## TG 62:8

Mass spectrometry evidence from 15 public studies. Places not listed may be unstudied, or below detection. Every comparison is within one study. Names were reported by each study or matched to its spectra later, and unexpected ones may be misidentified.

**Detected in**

• blood plasma (Homo sapiens)	1 study
• Huh-7 Lok cells (Homo sapiens)	1 study
• GSC 8-11 cells (Homo sapiens)	1 study
• BT-549 cells (Homo sapiens)	1 study
• prostate (Homo sapiens)	1 study
• hepatocytes (Homo sapiens)	1 study
• Hep3B cells (Homo sapiens)	1 study
• dorsal root ganglion (Mus musculus)	1 study
• sciatic nerve (Mus musculus)	1 study
• blood plasma (Mus musculus)	1 study
• epididymal adipose tissue (Mus musculus)	1 study
• liver (Mus musculus)	1 study
• skeletal muscle (Mus musculus)	1 study
• kidney (Mus musculus)	1 study
• inguinal adipose tissue (Mus musculus)	1 study
• perigonadal adipose tissue (Mus musculus)	1 study
• blood plasma (Rattus norvegicus)	1 study
• supraspinatus muscle (Rattus norvegicus)	1 study

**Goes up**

• blood plasma of male C57BL/6 mice; diet reversal to 10% fat vs continued high-fat diet, both with streptozotocin, at 24 weeks: 3.9x (n=9)
• human Hep3B cells expressing wild-type PNPLA3; oleic acid (24 h) vs basal medium, in wild-type PNPLA3 cells: 4x (n=12)
• left supraspinatus muscle of rats; 10 days after rotator cuff tear vs before tear: 5.6x (n=5)
• left supraspinatus muscle of rats; 60 days after rotator cuff tear vs before tear: 8.9x (n=5)

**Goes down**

• blood plasma of mice; db/db diabetic vs db/m control: 1.7x (n=5)
• blood plasma of male C57BL/6 mice; high-fat diet vs control diet, at 16 weeks: 3.4x (n=10)
• blood plasma of male C57BL/6 mice; high-fat diet vs control diet, at 24 weeks: 2.4x (n=8)
• plasma of female mice with experimental autoimmune encephalomyelitis; lauric acid-rich diet vs normal chow, both with vehicle: 4.3x (n=9)